== Arabidopsis thaliana SHM4 (Serine hydroxymethyltransferase 4) ==

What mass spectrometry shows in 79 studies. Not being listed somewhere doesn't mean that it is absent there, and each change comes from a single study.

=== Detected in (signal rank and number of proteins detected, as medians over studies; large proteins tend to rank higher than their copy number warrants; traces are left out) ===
root; #120 of 4800 (7 studies, 50 to 420)
leaf epidermis; #140 of 3700 (1 study)
leaf epidermis (Arabidopsis thaliana with Fusarium graminearum); #140 of 3600 (1 study)
cell suspension culture; #190 of 4800 (1 study)
rosette; #150 of 2500 (5 studies, 120 to 350)
seedling; #190 of 3900 (20 studies, middle half 150 to 260)
embryo; #140 of 1900 (1 study)
mature pollen; #210 of 3700 (1 study)
whole plant; #240 of 4600 (5 studies, 67 to 500)
shoot; #340 of 4400 (5 studies, 130 to 480)
seedling (Arabidopsis thaliana with Actinacidiphila cocklensis); #250 of 2400 (1 study)
leaf; #240 of 2100 (17 studies, middle half 220 to 320)
cultured cells; #360 of 3500 (3 studies, 290 to 370)
leaf trichomes; #190 of 940 (1 study)
seedling (Arabidopsis thaliana with Actinacidiphila bryophytorum); #310 of 2400 (1 study)
seed; #240 of 1400 (3 studies, 150 to 260)
dry seed; #440 of 2800 (1 study)

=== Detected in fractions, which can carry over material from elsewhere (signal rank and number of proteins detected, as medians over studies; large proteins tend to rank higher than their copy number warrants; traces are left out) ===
hypocotyl, cytosol; #25 of 2900 (1 study)
cotyledon, soluble fraction; #45 of 1800 (1 study)
cell suspension culture, soluble fraction; #82 of 6000 (1 study)
cultured cells, clathrin-coated vesicles; #97 of 3400 (1 study)
hypocotyl, membranes; #97 of 910 (1 study)
inflorescence, nuclei-enriched extract; #180 of 3200 (1 study)
leaf, apoplastic fluid; #130 of 1300 (1 study)
leaf, membranes; #200 of 2000 (2 studies, 170 to 220)
seed, monosomes; #390 of 6300 (1 study)
leaf, Golgi apparatus; #160 of 730 (1 study)
root, plasma membrane; #520 of 4800 (1 study)
pollen, mitochondria; #230 of 880 (1 study)
leaf, ammonium sulfate fraction; #300 of 1300 (1 study)
leaf, cell wall; #460 of 2300 (1 study)
seed, polysomes; #740 of 5300 (1 study)
leaf apoplast, apoplastic fluid (Arabidopsis thaliana with Albugo laibachii); #460 of 2000 (1 study)
leaf apoplast, apoplastic fluid; #410 of 1400 (2 studies, 290 to 540)

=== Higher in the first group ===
roots of Arabidopsis thaliana seedlings | G. diazotrophicus PAL5 volatiles (21 days) vs no volatiles | 1.9x (n=3)
shoots of 14-day-old Arabidopsis thaliana seedlings grown on MS Gelzan plates | proUBQ10::sfGFP-MfnG (OMY-producing) vs wild type | 1.5x (n=3)
Arabidopsis thaliana Col-0 plants | nitrogen starvation vs control with nitrogen | 1.9x (n=4)
Arabidopsis thaliana plants | nitrogen starvation vs control with nitrogen, in atg5 knockout | 1.7x (n=4)
Arabidopsis thaliana plants | nitrogen starvation vs control with nitrogen, in atg7 knockout | 1.8x (n=4)
Arabidopsis thaliana plants | nitrogen starvation vs control with nitrogen, in atg8 nine-gene mutant | 1.7x (n=4)

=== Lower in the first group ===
whole seedlings of Arabidopsis thaliana Col-0 grown 3 days in the dark | 72 h white light vs 0 h (etiolated) | 1.7x (n=3)
whole seedlings of Arabidopsis thaliana Col-0 grown 3 days in the dark | 96 h white light vs 0 h (etiolated) | 1.6x (n=3)
whole Arabidopsis thaliana plants | var1-1 mutant vs wild type, under cold stress at 12 °C | 1.6x (n=3)

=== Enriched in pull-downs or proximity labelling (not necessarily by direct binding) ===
anti-GFP pull-downs from three-week-old Arabidopsis thaliana plants | SWP73B-YFP pull-down vs YFP-only control | 2.5x (n=6)
anti-GFP pull-downs from three-week-old Arabidopsis thaliana plants | SWP73A-YFP pull-down vs YFP-only control | 2.1x (n=6)